**Mus musculus Pcmtd2 (Protein-L-isoaspartate O-methyltransferase domain-containing protein 2)**

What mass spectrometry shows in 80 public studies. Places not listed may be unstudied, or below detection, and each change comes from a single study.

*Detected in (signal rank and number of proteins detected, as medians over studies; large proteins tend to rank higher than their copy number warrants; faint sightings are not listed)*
* kidney glomerulus; rank 450 of 8800 (1 study)
* pancreatic cancer cells; rank 810 of 7100 (1 study)
* neural retina; rank 1500 of 6200 (2 studies, 1100 to 1800)
* retina; rank 1300 of 3100 (15 studies, middle half 1100 to 1400)
* ovary; rank 2900 of 6900 (2 studies, 2100 to 3600)
* B cells; rank 3000 of 7500 (1 study)
* colon; rank 3500 of 9400 (2 studies, 890 to 6100)
* Th17 cells; rank 3000 of 6000 (1 study)
* IMG microglial cells; rank 3500 of 8100 (1 study)
* B16 cells; rank 3300 of 5600 (1 study)
* pancreatic islets; rank 4300 of 8500 (2 studies, 3800 to 4700)
* subcutaneous adipose tissue; rank 4400 of 8700 (1 study)
* liver; rank 4400 of 8600 (7 studies, 3300 to 4900)
* kidney; rank 4100 of 7500 (4 studies, 3600 to 5300)
* activated splenocytes; rank 3500 of 5000 (1 study)
* striatum; rank 4200 of 7000 (2 studies, 3600 to 4900)
* cerebellum; rank 4000 of 6000 (1 study)
* hippocampus; rank 4200 of 6800 (3 studies, 2400 to 5100)
* glomeruli; rank 5100 of 9700 (1 study)
* cortex; rank 4200 of 6700 (1 study)
* cerebral cortex; rank 4400 of 7100 (4 studies, 3500 to 5600)
* microglia; rank 4700 of 8000 (2 studies, 4300 to 5100)
* primary neurons; rank 5100 of 9200 (1 study)
* muscle stem cells; rank 4000 of 5800 (2 studies, 3400 to 4700)
* gonadal adipose tissue; rank 4300 of 6400 (1 study)
* large intestine; rank 4600 of 7300 (1 study)
* visceral adipose tissue; rank 5100 of 8700 (1 study)
* brown adipose tissue; rank 4900 of 7900 (1 study)
* glomerulus; rank 4400 of 6300 (1 study)
* CD8 T cells; rank 4700 of 7300 (2 studies, 4000 to 5400)
* thymus; rank 5000 of 8000 (1 study)
* mast cells; rank 4600 of 6600 (1 study)
* cortical neurons; rank 5200 of 8600 (1 study)
* CD4+ T cells; rank 4900 of 7400 (2 studies, 4600 to 5100)
* lymph node T cells; rank 4800 of 7000 (1 study)
* brain; rank 5600 of 9400 (3 studies, 5500 to 6300)
* C2C12 cells; rank 4900 of 7200 (1 study)
* hepatocytes; rank 5100 of 7700 (2 studies, 4800 to 5400)
* podocytes; rank 5100 of 7400 (1 study)
* lung; rank 5500 of 8800 (4 studies, 4900 to 6200)
* MIN6 cells; rank 5800 of 8300 (1 study)

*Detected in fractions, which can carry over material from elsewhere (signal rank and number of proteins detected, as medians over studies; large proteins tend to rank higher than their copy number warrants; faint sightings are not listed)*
* retina photoreceptor segments, photoreceptor segments; rank 760 of 3000 (1 study)
* retina outer nuclear layer, outer nuclear layer; rank 800 of 3200 (1 study)

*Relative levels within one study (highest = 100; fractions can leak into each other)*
* hippocampus 100, cerebellum 51, cerebral cortex 46
* fractions of neural stem cells: cytosol 100, whole 50, nucleus 18

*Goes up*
* anti-CD40 + IL-4 (40 h) vs naive, in B cells purified from lymph nodes of adult C57BL/6 mice: 1.5-fold (n=3)
* anti-IgM + IL-4 (40 h) vs naive, in B cells purified from lymph nodes of adult C57BL/6 mice: 1.6-fold (n=3)
* LPS plus dexamethasone vs LPS alone (24 h), in bone marrow-derived macrophages differentiated in vitro with M-CSF from C57BL/6J mice: 2.2-fold (n=4)
* DSS colitis day 80 vs healthy, in decellularized extracellular matrix of colon from mice: 1.9-fold (n=5)
* methionine-deprived diet vs control diet, both after ischemia-reperfusion injury, in kidney of male mice: 2-fold (n=3)

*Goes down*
* Compound 27 Elovl1 inhibitor (5 days) vs vehicle, in cytoplasmic fraction of bone marrow cells from INR leukemic mice co-cultured with bone marrow endothelial cells: 1.9-fold (n=3)
* CD3/CD28 activation for 24 h vs non-stimulated, empty vector, in primary CD4+ T cells from mice transduced with an empty vector: 2.3-fold (n=4)
* CD3/CD28 activation for 48 h vs non-stimulated, empty vector, in primary CD4+ T cells from mice transduced with an empty vector: 2.5-fold (n=4)
* CD3/CD28 stimulation for 48 h vs not stimulated, Foxk1 knockout, in CD8+ T cells from wild-type mice: 1.9-fold (n=4)
* Lrrc58 siRNA B vs scramble siRNA, in primary hepatocytes isolated from mouse liver, cultured: 1.6-fold (n=5)
* ischemia-reperfusion injury vs sham, both on control diet, in kidney of male mice: 2-fold (n=3)
* Slc6a6 (TauT) knockout vs wild type, in Lin-negative leukemia stem cells sorted from spleens of leukemic mice: 1.9-fold (n=5)
* CDAHFD vs regular chow, in liver of mice: 1.9-fold (n=6)
* AdipoR1 knockout vs wild type, in neural retina of mice: 2.4-fold (n=6)

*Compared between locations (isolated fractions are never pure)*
* kidney vs brain, in Mus musculus: 1.3-fold higher (n=2)
* liver vs brain, in Mus musculus: 1.5-fold higher (n=2)
* nucleus vs cytosol, in mouse neural stem cells: 5-fold lower (n=4)

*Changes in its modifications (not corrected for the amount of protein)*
* S304 phosphorylation (Q8BHD8): HBSS starvation (1 h) vs fed DMEM, in ULK1-re-expressing cells, in ULK1/ULK2 double knockout mouse embryonic fibroblasts: 2.5-fold higher (n=5)